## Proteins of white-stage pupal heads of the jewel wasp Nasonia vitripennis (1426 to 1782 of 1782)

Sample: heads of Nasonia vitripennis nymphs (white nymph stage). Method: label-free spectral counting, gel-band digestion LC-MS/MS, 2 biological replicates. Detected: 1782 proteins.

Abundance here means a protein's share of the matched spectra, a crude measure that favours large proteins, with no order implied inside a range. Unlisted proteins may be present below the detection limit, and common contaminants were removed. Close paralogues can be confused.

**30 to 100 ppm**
gene_or_accession	protein
100113497	Uncharacterized protein
100113596	Aldehyde dehydrogenase domain-containing protein
100113625	pseudouridine 5'-phosphatase
100113661	THUMP domain-containing protein
100113820	Cyclin-dependent kinase 10
100113839	WD repeat-containing protein 61
100113855	UDP-glucose 4-epimerase
100113954	Ecdysoneless
100113961	Small ubiquitin-related modifier
100114093	Translocon Sec61/SecY plug domain-containing protein
100114275	Cyclic GMP-AMP synthase
100114327	Zyxin
100114334	ubiquitinyl hydrolase 1
100114441	Venom dipeptidyl peptidase 4
100114539	GOLD domain-containing protein
100114665	NTF2-related export protein
100114789	Ubiquitin-like protein NEDD8
100114802	Transforming acidic coiled-coil-containing protein C-terminal domain-containing protein
100114897	Flap endonuclease 1
100114918	Circadian clock-controlled protein
100114956	Periodic tryptophan protein 1 homolog
100115002	IST1 homolog
100115037	Charged multivesicular body protein 1b
100115047	C-type lectin domain-containing protein
100115053	RNA-binding protein 8A
100115213	Actin-related protein 2/3 complex subunit 3
100115407	Translocon-associated protein subunit delta
100115426	C1q-like venom protein
100115467	Small nuclear ribonucleoprotein Sm D3
100115541	Menorin-like domain-containing protein
100115565	Symplekin
100115583	diphosphoinositol-polyphosphate diphosphatase
100115633	ATP synthase subunit gamma
100115773	Ribosomal RNA-processing protein 43
100115984	phenylalanine 4-monooxygenase
100116097	RILP-like protein homolog
100116199	Prefoldin subunit 5
100116368	RNA helicase aquarius
100116401	Hydroxymethylglutaryl-CoA synthase
100116409	Diphosphomevalonate decarboxylase
100116422	Protein kinase domain-containing protein
100116497	Deoxyribonuclease TATDN1
100116519	Cdc42 homolog
100116522	Translation initiation factor eIF2B subunit beta
100116523	U1 small nuclear ribonucleoprotein 70 kDa
100116777	mRNA-decapping enzyme C-terminal domain-containing protein
100116799	HTH cro/C1-type domain-containing protein
100116803	V-type proton ATPase subunit a
100116950	DM2 domain-containing protein
100117346	Salivary secreted peptide
100117401	Ras-related protein Rab-11A
100117577	Ubiquitin-fold modifier 1
100117646	Single-stranded DNA-binding protein, mitochondrial
100117740	RRM domain-containing protein
100117789	V-type proton ATPase subunit
100117971	WD40 repeat-containing protein SMU1
100118098	Serine-threonine kinase receptor-associated protein
100118122	Phosphatidylinositol transfer protein N-terminal domain-containing protein
100118225	Small nuclear ribonucleoprotein Sm D2
100118395	Strictosidine synthase conserved region domain-containing protein
100118419	UBX domain-containing protein
100118437	J domain-containing protein
100118473	Nuclear receptor subfamily 2 group B member 4
100118518	Probable prefoldin subunit 6
100118818	Uncharacterized protein
100118823	Tetratricopeptide repeat protein 5 OB fold domain-containing protein
100118825	Uncharacterized protein
100118891	Transportin-3
100119168	small monomeric GTPase
100119214	Armadillo segment polarity protein
100119267	alpha-1,2-Mannosidase
100119268	GMP reductase
100119269	Adapter molecule Crk
100119303	Peptidyl-prolyl cis-trans isomerase
100119307	Tonsoku-like protein
100119319	Gamma-soluble NSF attachment protein
100119402	Chaoptin
100119423	Ferrochelatase
100119439	Inosine/uridine-preferring nucleoside hydrolase domain-containing protein
100119522	SUI1 domain-containing protein
100119707	L-lactate dehydrogenase
100119710	Uncharacterized protein
100119718	small monomeric GTPase
100119838	GOLD domain-containing protein
100120133	hydroxymethylglutaryl-CoA lyase
100120273	Testin
100120396	Carboxylic ester hydrolase
100120480	diphthine methyl ester synthase
100120521	Sodium/potassium-transporting ATPase subunit beta-2
100120678	U6 snRNA-associated Sm-like protein LSm8
100120743	SPARC/Testican calcium-binding domain-containing protein
100120891	Homogentisate 1,2-dioxygenase
100121092	Sugar phosphate phosphatase
100121113	G protein-coupled receptor kinase
100121139	Cytochrome P450
100121241	Glucosylceramidase
100121277	3'(2'),5'-bisphosphate nucleotidase 1
100121298	Purine nucleoside phosphorylase
100121299	Luciferin 4-monooxygenase
100121364	Ubiquitin carboxyl-terminal hydrolase MINDY
100121535	Ras suppressor protein 1
100121546	DNA-(apurinic or apyrimidinic site) endonuclease
100121752	Ketoreductase domain-containing protein
100122015	ABC transporter domain-containing protein
100122350	Protein VAC14 homolog
100122364	RRM domain-containing protein
100122391	RNB domain-containing protein
100122439	Coronin
100122457	Protein misato
100122483	RING-type E3 ubiquitin transferase
100122529	Tetratricopeptide repeat protein 27
100122664	Alpha-taxilin
100122668	Serine/threonine-protein phosphatase 2A activator
100122753	Regulator of microtubule dynamics protein 1
100122760	Guanine deaminase
100122839	CRAL-TRIO domain-containing protein
100123022	Nuclear respiratory factor 1 NLS/DNA-binding dimerisation domain-containing protein
100123029	NudC domain-containing protein 1
100123054	dual-specificity kinase
100123096	GPN-loop GTPase
100123255	Poly(A)-specific ribonuclease RNA-binding domain-containing protein
100123285	Ubiquitin-like protein 7
100123288	Peptidase S1 domain-containing protein
100123316	Nucleoside phosphorylase domain-containing protein
100123555	E3 UFM1-protein ligase 1 homolog
100123693	Wiskott-Aldrich syndrome protein family member
100123718	Uncharacterized protein
100123736	RRM domain-containing protein
100123841	26S proteasome non-ATPase regulatory subunit 10
100123874	J domain-containing protein
100124076	Chitin-binding type-2 domain-containing protein
100124114	Protein FAM98A
100124226	Calnexin
100124272	Exocyst complex component Sec8
100217361	Uncharacterized protein
100302002	Follistatin-like domain-containing protein
100678213	CUB domain-containing protein
100679074	Uncharacterized protein
100679156	peptidylprolyl isomerase
100679186	MIF4G domain-containing protein
100679311	Uncharacterized protein
100679883	Death-inducer obliterator 1
103315286	ACB domain-containing protein
103316704	Endonuclease/exonuclease/phosphatase domain-containing protein
107980649	SCD domain-containing protein
107981247	Signal recognition particle 14 kDa protein
A0A7M6UCI2	Phosphatidylinositol 3,4,5-trisphosphate 3-phosphatase and dual-specificity protein phosphatase PTEN
A0A7M6UCQ7	Sulfatase N-terminal domain-containing protein
A0A7M6UDA7	SOSS complex subunit A homolog
A0A7M6ULF7	3'-5' exonuclease domain-containing protein
A0A7M6UNF1	Vacuolar protein sorting-associated protein 16 homolog
A0A7M6UP44	Chitin-binding type-2 domain-containing protein
A0A7M6URH0	Uncharacterized protein
A0A7M6UUY4	Ubiquitin-fold modifier-conjugating enzyme 1
A0A7M6UVI2	Carboxylic ester hydrolase
A0A7M6UVP6	Flavin-containing monooxygenase
A0A7M6W5J7	Glyoxylate reductase/hydroxypyruvate reductase
A0A7M6W8E5	Uncharacterized protein
A0A7M7G0Z2	S1 motif domain-containing protein
A0A7M7G1K2	Nuclear RNA export factor 1
A0A7M7G1L0	Strumpellin
A0A7M7G218	Uncharacterized protein
A0A7M7G2C4	RING finger and CHY zinc finger domain-containing protein 1
A0A7M7G349	THO complex subunit 6
A0A7M7G3R9	oligopeptidase A
A0A7M7G4N7	Protein cereblon
A0A7M7G519	RRM domain-containing protein
A0A7M7G524	DE-cadherin
A0A7M7G5K0	Vacuolar protein sorting-associated protein 53 homolog
A0A7M7G5M3	Tubulin polymerization-promoting protein homolog
A0A7M7G5P5	SH2 domain-containing protein
A0A7M7G5U7	Rab6
A0A7M7G630	Aminomethyltransferase
A0A7M7G6G4	Trafficking protein particle complex subunit 11
A0A7M7G6S1	EGF-like domain-containing protein
A0A7M7G7L2	DnaJ homolog subfamily C member 10
A0A7M7G7V4	Armadillo repeat-containing protein 8
A0A7M7G9Q7	Synembryn
A0A7M7G9V5	Charged multivesicular body protein 4b
A0A7M7GAD0	Probable tRNA(His) guanylyltransferase
A0A7M7GAU9	Protein N-terminal glutamine amidohydrolase
A0A7M7GBF6	PID domain-containing protein
A0A7M7GD54	RNA-binding protein spenito
A0A7M7GD85	DNA-directed RNA polymerases I and III subunit RPAC1
A0A7M7GDQ7	alpha-glucosidase
A0A7M7GEH6	DUF4773 domain-containing protein
A0A7M7GEN5	1-phosphatidylinositol 4,5-bisphosphate phosphodiesterase gamma
A0A7M7GES7	H15 domain-containing protein
A0A7M7GFG5	FCH and double SH3 domains protein 2
A0A7M7GG08	Uncharacterized protein
A0A7M7GG30	Uncharacterized protein
A0A7M7GGS3	Nucleoside phosphorylase domain-containing protein
A0A7M7GH81	Uncharacterized protein
A0A7M7GHX6	Uncharacterized protein
A0A7M7GLI8	DNA-directed RNA polymerase subunit
A0A7M7H1U9	LIM zinc-binding domain-containing protein
A0A7M7H258	RRM domain-containing protein
A0A7M7H2G7	5'-nucleotidase domain-containing protein 1
A0A7M7H3Q4	protein kinase C
A0A7M7H464	Actin-binding LIM protein 2
A0A7M7H5N3	RNA-binding protein 10
A0A7M7H6P1	Enoyl reductase (ER) domain-containing protein
A0A7M7H6U9	Malic enzyme
A0A7M7H741	Glutaredoxin-2, mitochondrial
A0A7M7H7I7	Glycine N-methyltransferase
A0A7M7H896	Fatty acid synthase
A0A7M7H9C7	Unconventional myosin-XVIIIa
A0A7M7H9Q6	Saccharopine dehydrogenase NADP binding domain-containing protein
A0A7M7H9S7	RUN and FYVE domain-containing protein 2
A0A7M7H9X8	Protein-lysine N-trimethyltransferase SMYD5
A0A7M7HA27	non-specific serine/threonine protein kinase
A0A7M7HAH1	Epidermal growth factor receptor
A0A7M7HBM8	PWWP domain-containing protein
A0A7M7HC32	mRNA guanylyltransferase
A0A7M7HDC5	BTB domain-containing protein
A0A7M7HDU6	Uncharacterized protein
A0A7M7HE42	Peptidase M13 N-terminal domain-containing protein
A0A7M7HEA2	mannose-1-phosphate guanylyltransferase
A0A7M7HEH5	Death domain-containing protein
A0A7M7IN47	Midasin
A0A7M7IQ35	Cytidine deaminase
A0A7M7IQX5	Nuclear pore complex protein Nup153
A0A7M7IR71	Farnesoic acid O-methyl transferase domain-containing protein
A0A7M7IRG7	SAM domain-containing protein
A0A7M7ITC8	Flavin-containing monooxygenase
A0A7M7IUH5	protein-histidine N-methyltransferase
A0A7M7IUK7	RalBP1-associated Eps domain-containing protein 1
A0A7M7IVC2	Nuclear pore complex protein Nup154
A0A7M7IW52	Ornithine aminotransferase
A0A7M7IWV1	C2H2-type domain-containing protein
A0A7M7IXJ9	Kinesin-like protein unc-104
A0A7M7J0T8	FYVE-type domain-containing protein
A0A7M7J190	Plexin domain-containing protein 2
A0A7M7J1Y5	Retinoblastoma-like protein 1
A0A7M7J3Z6	Echinoid
A0A7M7J7X1	E3 ubiquitin-protein ligase
A0A7M7J8K6	Deacetylase sirtuin-type domain-containing protein
A0A7M7LJ54	BAG family molecular chaperone regulator 2
A0A7M7LJU5	Nuclear pore complex protein Nup88
A0A7M7LJX4	DDB1- and CUL4-associated factor 1
A0A7M7LK21	Proteasome assembly chaperone 1
A0A7M7LL93	RRM domain-containing protein
A0A7M7LM29	Beta-catenin-like protein 1
A0A7M7LMU0	Reticulocalbin-3
A0A7M7LQU4	T-complex protein 11-like protein 1
A0A7M7LR17	non-specific serine/threonine protein kinase
A0A7M7LTU4	H15 domain-containing protein
A0A7M7LTV5	Unkempt
A0A7M7LUF5	Sex-regulated protein janus-A
A0A7M7LUJ6	Protein-lysine N-methyltransferase SMYD4
A0A7M7LUY6	non-specific protein-tyrosine kinase
A0A7M7M287	F-box domain-containing protein
A0A7M7M2C3	GYF domain-containing protein
A0A7M7M2I9	Neurobeachin
A0A7M7M695	C2H2-type domain-containing protein
A0A7M7M6F4	C-myc promoter-binding protein
A0A7M7PY79	FACT complex subunit SSRP1
A0A7M7PYA2	Rho GTPase-activating protein 190
A0A7M7PYE7	Cytoplasmic protein NCK1
A0A7M7PZ05	Basement membrane-specific heparan sulfate proteoglycan core protein
A0A7M7PZ96	Afadin
A0A7M7PZT7	Beta-glucuronidase
A0A7M7PZZ6	Neural-cadherin
A0A7M7Q0N3	PIN domain-containing protein
A0A7M7Q1E2	Uncharacterized protein
A0A7M7Q1L4	RRM domain-containing protein
A0A7M7Q221	Protein crumbs
A0A7M7Q231	Ankyrin repeat domain-containing protein 12
A0A7M7Q2G4	Uncharacterized protein
A0A7M7Q2P7	C2H2-type domain-containing protein
A0A7M7Q3A1	Protein phosphatase inhibitor 2
A0A7M7Q3B8	U4/U6 small nuclear ribonucleoprotein Prp31
A0A7M7Q3Z8	ADP-ribosyl cyclase/cyclic ADP-ribose hydrolase
A0A7M7Q4H5	5-oxoprolinase
A0A7M7Q4V6	E3 ubiquitin-protein ligase
A0A7M7Q5T9	Bromodomain-containing protein 2
A0A7M7Q5Z6	Galactokinase
A0A7M7Q6K3	Contactin
A0A7M7Q6R1	Dicer-2
A0A7M7Q8C8	La-related protein 7
A0A7M7Q8E1	C3H1-type domain-containing protein
A0A7M7Q8P1	BTB domain-containing protein
A0A7M7Q9D3	Transcription elongation regulator 1
A0A7M7QA31	Triple functional domain protein
A0A7M7QA54	J domain-containing protein
A0A7M7QA55	BCAS3 WD40 domain-containing protein
A0A7M7QA79	TEP1-F
A0A7M7QAB3	Aminotransferase class I/classII large domain-containing protein
A0A7M7QAR0	K Homology domain-containing protein
A0A7M7QBH0	glycogenin glucosyltransferase
A0A7M7QCE1	FAM193 C-terminal domain-containing protein
A0A7M7QCR4	non-specific protein-tyrosine kinase
A0A7M7QD02	Thioredoxin domain-containing protein 9
A0A7M7QE77	Phosphodiesterase
A0A7M7QEM8	LIM interaction domain-containing protein
A0A7M7QET3	HOOK N-terminal domain-containing protein
A0A7M7QEU3	Papilin
A0A7M7QFA3	RRM domain-containing protein
A0A7M7QFI6	Protein deacetylase HDAC6
A0A7M7QFL6	Sphingomyelin phosphodiesterase
A0A7M7QGZ4	Uncharacterized protein
A0A7M7QH37	Chitin-binding type-2 domain-containing protein
A0A7M7QHD4	Multiple PDZ domain protein
A0A7M7QI41	Signal recognition particle 54 kDa protein
A0A7M7QIE1	Choline/carnitine acyltransferase domain-containing protein
A0A7M7QIN1	Rho guanine nucleotide exchange factor 12
A0A7M7QJD4	Aminopeptidase N
A0A7M7QK20	Dipeptidyl peptidase 9
A0A7M7QK43	glutaryl-CoA dehydrogenase (ETF)
A0A7M7QKA1	1-phosphatidylinositol-5-phosphate 4-kinase
A0A7M7QKD1	YLP motif-containing protein 1
A0A7M7QKI3	pyridoxal 5'-phosphate synthase
A0A7M7QL88	Uncharacterized protein
A0A7M7QLW0	Peptidyl-prolyl cis-trans isomerase
A0A7M7QME7	Protein phosphatase 1 regulatory subunit 12B
A0A7M7QMF2	Uncharacterized protein
A0A7M7QMZ4	RRM domain-containing protein
A0A7M7QN92	N-terminal amino-acid N(alpha)-acetyltransferase NatA
A0A7M7QND0	Ribosomal protein S6 kinase
A0A7M7QQR0	Titin
A0A7M7QQU5	28S ribosomal protein S30, mitochondrial
A0A7M7QRI1	Uncharacterized protein
A0A7M7QRR8	WD repeat domain phosphoinositide-interacting protein 2
A0A7M7QSH7	C2H2-type domain-containing protein
A0A7M7QSV9	CD109 antigen
A0A7M7QTJ8	Elongator complex protein 1
A0A7M7QTY2	FYVE-type domain-containing protein
A0A7M7QUZ9	Uncharacterized protein
A0A7M7QVF9	Dumpy
A0A7M7QW00	E3 SUMO-protein ligase PIAS3
A0A7M7QWI9	ubiquitinyl hydrolase 1
A0A7M7QWR0	Arrestin C-terminal-like domain-containing protein
A0A7M7QWW1	omega-amidase
A0A7M7QXC3	RRM domain-containing protein
A0A7M7QXU7	Uncharacterized protein
A0A7M7QY42	Uncharacterized protein
A0A7M7QY75	Nicotinate phosphoribosyltransferase
A0A7M7R0E5	KIF-binding protein
A0A7M7R0F1	C2H2-type domain-containing protein
A0A7M7R0L6	phospholipase A1
A0A7M7R125	S-phase kinase-associated protein 1
A0A7M7R2G8	Chitin-binding type-2 domain-containing protein
A0A7M7R2N2	Protein strawberry notch
A0A7M7R4Y8	WD repeat-containing protein 48 homolog
A0A7M7T679	FAM21/CAPZIP domain-containing protein
A0A7M7T6D7	General vesicular transport factor p115
A0A7M7T7H9	WD repeat-containing protein 37
A0A7M7T7X1	Uncharacterized protein
A0A7M7T7Z1	MYND-type domain-containing protein
A0A7M7T8S9	PHD-type domain-containing protein
A0A7M7T8W6	Paired amphipathic helix protein Sin3a
A0A7M7T979	E2 NEDD8-conjugating enzyme
A0A7M7T9X8	Nucleoplasmin core domain-containing protein
A0A7M7TAE3	Queuosine 5'-phosphate N-glycosylase/hydrolase
A0A7M7TAM5	Arrestin C-terminal-like domain-containing protein
A0A7M7TCQ5	5'-nucleotidase
fru	Fruitless female-specific transcript variant P0-fru-F